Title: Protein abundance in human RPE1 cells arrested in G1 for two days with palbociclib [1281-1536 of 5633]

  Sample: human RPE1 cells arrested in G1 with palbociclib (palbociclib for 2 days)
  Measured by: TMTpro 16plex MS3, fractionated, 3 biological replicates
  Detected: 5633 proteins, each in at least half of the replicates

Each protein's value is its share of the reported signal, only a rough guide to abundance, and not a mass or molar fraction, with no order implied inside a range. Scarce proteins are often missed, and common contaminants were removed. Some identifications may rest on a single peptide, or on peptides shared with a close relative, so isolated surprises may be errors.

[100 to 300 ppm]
Gene name	Protein
ABCC1	Multidrug resistance-associated protein 1
ACOT2	Acyl-coenzyme A thioesterase 2, mitochondrial
AFG3L2	Mitochondrial inner membrane m-AAA protease component AFG3L2
AGL	Glycogen debranching enzyme
ALDH3A2	Aldehyde dehydrogenase family 3 member A2
ALG1	Chitobiosyldiphosphodolichol beta-mannosyltransferase
AMPD2	AMP deaminase 2
ANKFY1	Rabankyrin-5
AP3M1	AP-3 complex subunit mu-1
APOL2	Apolipoprotein L2
APRT	Adenine phosphoribosyltransferase
ARHGAP17	Rho GTPase-activating protein 17
ARHGAP29	Rho GTPase-activating protein 29
ARHGEF10	Rho guanine nucleotide exchange factor 10
ARL1	ADP-ribosylation factor-like protein 1
ARL8B	ADP-ribosylation factor-like protein 8B
ARMT1	Damage-control phosphatase ARMT1
ASAP2	Arf-GAP with SH3 domain, ANK repeat and PH domain-containing protein 2
ATAD1	Outer mitochondrial transmembrane helix translocase
ATP5F1E	ATP synthase F(1) complex subunit epsilon, mitochondrial
ATP5MG	ATP synthase F(0) complex subunit g, mitochondrial
ATP5MJ	ATP synthase F(0) complex subunit j, mitochondrial
ATP6V1C1	V-type proton ATPase subunit C 1
ATP6V1F	V-type proton ATPase subunit F
BANF1	Barrier-to-autointegration factor
BCCIP	BRCA2 and CDKN1A-interacting protein
C11orf68	UPF0696 protein C11orf68
CASP3	Caspase-3
CBX3	Chromobox protein homolog 3
CCDC124	Coiled-coil domain-containing protein 124
CCDC47	PAT complex subunit CCDC47
CCDC6	Coiled-coil domain-containing protein 6
CDK5RAP3	CDK5 regulatory subunit-associated protein 3
CELF1	CUGBP Elav-like family member 1
CHORDC1	Cysteine and histidine-rich domain-containing protein 1
CLGN	Calmegin
CLUH	Clustered mitochondria protein homolog
CMAS	N-acylneuraminate cytidylyltransferase
CNP	2',3'-cyclic-nucleotide 3'-phosphodiesterase
COLGALT1	Procollagen galactosyltransferase 1
CPA4	Carboxypeptidase A4
CPSF7	Cleavage and polyadenylation specificity factor subunit 7
CRYZ	Quinone oxidoreductase
CSNK1A1	Casein kinase I isoform alpha
CSNK2A2	Casein kinase II subunit alpha'
CSRP1	Cysteine and glycine-rich protein 1
CUL1	Cullin-1
CUL2	Cullin-2
CUL4A	Cullin-4A
CZIB	CXXC motif containing zinc binding protein
DENR	Density-regulated protein
DHX29	ATP-dependent RNA helicase DHX29
DIS3	Exosome complex exonuclease RRP44
DNAJC10	DnaJ homolog subfamily C member 10
DNAJC9	DnaJ homolog subfamily C member 9
DOK1	Docking protein 1
EBNA1BP2	Probable rRNA-processing protein EBP2
EIF3H	Eukaryotic translation initiation factor 3 subunit H
EIF3J	Eukaryotic translation initiation factor 3 subunit J
EIF4H	Eukaryotic translation initiation factor 4H
ENY2	Transcription and mRNA export factor ENY2
ERBIN	Erbin
ERLIN2	Erlin-2
ERP44	Endoplasmic reticulum resident protein 44
EWSR1	RNA-binding protein EWS
EXOC4	Exocyst complex component 4
EXOSC10	Exosome complex component 10
FAHD2B	Oxaloacetate tautomerase FAHD2B, mitochondrial
FAU	Ubiquitin-like FUBI-ribosomal protein eS30 fusion protein
FEN1	Flap endonuclease 1
FHIP2A	FHF complex subunit HOOK interacting protein 2A
FKBP11	Peptidyl-prolyl cis-trans isomerase FKBP11
FTSJ3	pre-rRNA 2'-O-ribose RNA methyltransferase FTSJ3
FUBP3	Far upstream element-binding protein 3
GALNT1	Polypeptide N-acetylgalactosaminyltransferase 1
GATD3	Glutamine amidotransferase-like class 1 domain-containing protein 3, mitochondrial
GEMIN5	Gem-associated protein 5
GLB1	Beta-galactosidase
GMDS	GDP-mannose 4,6 dehydratase
GNB2	Guanine nucleotide-binding protein G(I)/G(S)/G(T) subunit beta-2
GNG12	Guanine nucleotide-binding protein G(I)/G(S)/G(O) subunit gamma-12
GNPDA1	Glucosamine-6-phosphate deaminase 1
GORASP2	Golgi reassembly-stacking protein 2
GRHPR	Glyoxylate reductase/hydroxypyruvate reductase
GSDME	Gasdermin-E
GYG1	Glycogenin-1
HDAC1	Histone deacetylase 1
HDGF	Hepatoma-derived growth factor
HK2	Hexokinase-2
HMBS	Porphobilinogen deaminase
HMGB2	High mobility group protein B2
IMPA1	Inositol monophosphatase 1
INPPL1	Phosphatidylinositol 3,4,5-trisphosphate 5-phosphatase 2
IVD	Isovaleryl-CoA dehydrogenase, mitochondrial
LMAN1	Protein ERGIC-53
LPCAT2	Lysophosphatidylcholine acyltransferase 2
LPP	Lipoma-preferred partner
LRRC40	Leucine-rich repeat-containing protein 40
LYAR	Cell growth-regulating nucleolar protein
MAP7D1	MAP7 domain-containing protein 1
MCM5	DNA replication licensing factor MCM5
MCTS1	Malignant T-cell-amplified sequence 1
MCU	Calcium uniporter protein, mitochondrial
ME1	NADP-dependent malic enzyme
MEMO1	Protein MEMO1
MESD	LRP chaperone MESD
MIA3	Transport and Golgi organization protein 1 homolog
MINPP1	Multiple inositol polyphosphate phosphatase 1
MMS19	MMS19 nucleotide excision repair protein homolog
MRE11	Double-strand break repair protein MRE11
MRPL37	Large ribosomal subunit protein mL37
MRPL38	Large ribosomal subunit protein mL38
MRPL39	Large ribosomal subunit protein mL39
MRPL47	Large ribosomal subunit protein uL29m
MT-ATP6	ATP synthase F(0) complex subunit a
MT-CO2	Cytochrome c oxidase subunit 2
MT2A	Metallothionein-2
MTA2	Metastasis-associated protein MTA2
MYDGF	Myeloid-derived growth factor
MYEF2	Myelin expression factor 2
MYO1E	Unconventional myosin-Ie
NAGK	N-acetyl-D-glucosamine kinase
NAP1L4	Nucleosome assembly protein 1-like 4
NDUFA7	NADH dehydrogenase [ubiquinone] 1 alpha subcomplex subunit 7
NDUFS1	NADH-ubiquinone oxidoreductase 75 kDa subunit, mitochondrial
NDUFS5	NADH dehydrogenase [ubiquinone] iron-sulfur protein 5
NDUFV1	NADH dehydrogenase [ubiquinone] flavoprotein 1, mitochondrial
NECAP2	Adaptin ear-binding coat-associated protein 2
NEMF	Ribosome quality control complex subunit NEMF
NFKB2	Nuclear factor NF-kappa-B p100 subunit
NOC2L	Nucleolar complex protein 2 homolog
NOC3L	Nucleolar complex protein 3 homolog
NSDHL	Sterol-4-alpha-carboxylate 3-dehydrogenase, decarboxylating
NUCB2	Nucleobindin-2
NUDCD1	NudC domain-containing protein 1
NUP133	Nuclear pore complex protein Nup133
OCIAD2	OCIA domain-containing protein 2
OSBPL8	Oxysterol-binding protein-related protein 8
OXCT1	Succinyl-CoA:3-ketoacid coenzyme A transferase 1, mitochondrial
P3H3	Prolyl 3-hydroxylase 3
P4HA2	Prolyl 4-hydroxylase subunit alpha-2
PAFAH1B3	Platelet-activating factor acetylhydrolase IB subunit alpha1
PBDC1	Protein PBDC1
PCNP	PEST proteolytic signal-containing nuclear protein
PDLIM4	PDZ and LIM domain protein 4
PFDN5	Prefoldin subunit 5
PHPT1	14 kDa phosphohistidine phosphatase
PIP4K2C	Phosphatidylinositol 5-phosphate 4-kinase type-2 gamma
PITPNB	Phosphatidylinositol transfer protein beta isoform
PLBD2	Putative phospholipase B-like 2
PLRG1	Pleiotropic regulator 1
PLXNB2	Plexin-B2
PML	Protein PML
PMM2	Phosphomannomutase 2
PNN	Pinin
PNPT1	Polyribonucleotide nucleotidyltransferase 1, mitochondrial
PPIH	Peptidyl-prolyl cis-trans isomerase H
PPM1G	Protein phosphatase 1G
PPP1CB	Serine/threonine-protein phosphatase PP1-beta catalytic subunit
PPP1R18	Phostensin
PPP2CA	Serine/threonine-protein phosphatase 2A catalytic subunit alpha isoform
PPP3CA	Protein phosphatase 3 catalytic subunit alpha
PPP6C	Serine/threonine-protein phosphatase 6 catalytic subunit
PRKACA	cAMP-dependent protein kinase catalytic subunit alpha
PRKAR2A	cAMP-dependent protein kinase type II-alpha regulatory subunit
PRP4K	Serine/threonine-protein kinase PRP4 homolog
PRPF6	Pre-mRNA-processing factor 6
PRPSAP2	Phosphoribosyl pyrophosphate synthase-associated protein 2
PSMB2	Proteasome subunit beta type-2
PSMB8	Proteasome subunit beta type-8
PTMS	Parathymosin
PTPN23	Tyrosine-protein phosphatase non-receptor type 23
PTRH2	Peptidyl-tRNA hydrolase 2, mitochondrial
PUM1	Pumilio homolog 1
PURA	Transcriptional activator protein Pur-alpha
PYCR1	Pyrroline-5-carboxylate reductase 1, mitochondrial
RAB21	Ras-related protein Rab-21
RAB5B	Ras-related protein Rab-5B
RBM3	RNA-binding protein 3
RCC1	Regulator of chromosome condensation
RDH11	Retinol dehydrogenase 11
RER1	Protein RER1
REXO2	Oligoribonuclease, mitochondrial
RFTN1	Raftlin
ROCK2	Rho-associated protein kinase 2
RPS21	Small ribosomal subunit protein eS21
RPS27L	Ribosomal protein eS27-like
RPS28	Small ribosomal subunit protein eS28
RPS6KA3	Ribosomal protein S6 kinase alpha-3
RRAS2	Ras-related protein R-Ras2
RTCA	RNA 3'-terminal phosphate cyclase
SARNP	SAP domain-containing ribonucleoprotein
SCARB2	Lysosome membrane protein 2
SEC62	Translocation protein SEC62
SEC63	Translocation protein SEC63 homolog
SEPTIN10	Septin-10
SFXN3	Sideroflexin-3
SH2D4A	SH2 domain-containing protein 4A
SH3BGRL	Adapter SH3BGRL
SH3KBP1	SH3 domain-containing kinase-binding protein 1
SLC25A4	ADP/ATP translocase 1
SLC27A4	Long-chain fatty acid transport protein 4
SLIRP	SRA stem-loop-interacting RNA-binding protein, mitochondrial
SMARCC1	SWI/SNF complex subunit SMARCC1
SNRPD1	Small nuclear ribonucleoprotein Sm D1
SNX9	Sorting nexin-9
SON	Protein SON
SP100	Nuclear autoantigen Sp-100
SPATS2L	SPATS2-like protein
SPECC1L	Cytospin-A
SRP14	Signal recognition particle 14 kDa protein
SRP68	Signal recognition particle subunit SRP68
SRPK1	SRSF protein kinase 1
SRSF10	Serine/arginine-rich splicing factor 10
SRSF3	Serine/arginine-rich splicing factor 3
STARD13	StAR-related lipid transfer protein 13
STAT3	Signal transducer and activator of transcription 3
STK39	STE20/SPS1-related proline-alanine-rich protein kinase
STUB1	E3 ubiquitin-protein ligase CHIP
STXBP1	Syntaxin-binding protein 1
STXBP3	Syntaxin-binding protein 3
SUB1	Activated RNA polymerase II transcriptional coactivator p15
SVIL	Supervillin
SYAP1	Synapse-associated protein 1
SYNE1	Nesprin-1
TFG	Protein TFG
TGFB1I1	Transforming growth factor beta-1-induced transcript 1 protein
TIAL1	Nucleolysin TIAR
TMED7	Transmembrane emp24 domain-containing protein 7
TMEM214	Transmembrane protein 214
TMPO	Lamina-associated polypeptide 2, isoform alpha
TMTC3	Protein O-mannosyl-transferase TMTC3
TPMT	Thiopurine S-methyltransferase
TSFM	Elongation factor Ts, mitochondrial
TXNDC17	Thioredoxin domain-containing protein 17
U2SURP	U2 snRNP-associated SURP motif-containing protein
UBA3	NEDD8-activating enzyme E1 catalytic subunit
UBQLN1	Ubiquilin-1
UBTF	Nucleolar transcription factor 1
UCHL3	Ubiquitin carboxyl-terminal hydrolase isozyme L3
UMPS	Uridine 5'-monophosphate synthase
WASHC2A	WASH complex subunit 2A
WASHC4	WASH complex subunit 4
WDR43	WD repeat-containing protein 43
WDR77	Methylosome protein WDR77
YARS2	Tyrosine--tRNA ligase, mitochondrial
YWHAB	14-3-3 protein beta/alpha

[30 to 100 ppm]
Symbol	Description
ATP6V1H	V-type proton ATPase subunit H
CDO1	Cysteine dioxygenase type 1
KIFC1	Kinesin-like protein KIFC1
KPNA2	Importin subunit alpha-1
PLCB3	1-phosphatidylinositol 4,5-bisphosphate phosphodiesterase beta-3
PRKCA	Protein kinase C alpha type
RNF213	E3 ubiquitin-protein ligase RNF213
SPTBN4	Spectrin beta chain, non-erythrocytic 4
USP47	Ubiquitin carboxyl-terminal hydrolase 47